## CL 82:9

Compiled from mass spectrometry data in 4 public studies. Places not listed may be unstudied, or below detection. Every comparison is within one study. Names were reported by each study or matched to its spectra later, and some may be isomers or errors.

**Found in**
- RCC4 cells (Homo sapiens)	1 study
- sciatic nerve (Mus musculus)	1 study
- colon (Rattus norvegicus)	1 study
- intestinal neoplasm (Rattus norvegicus)	1 study

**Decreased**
- 10 days after rotator cuff tear vs before tear, in left supraspinatus muscle of rats: 2x (n=5)
- 30 days after rotator cuff tear vs before tear, in left supraspinatus muscle of rats: 2.5x (n=5)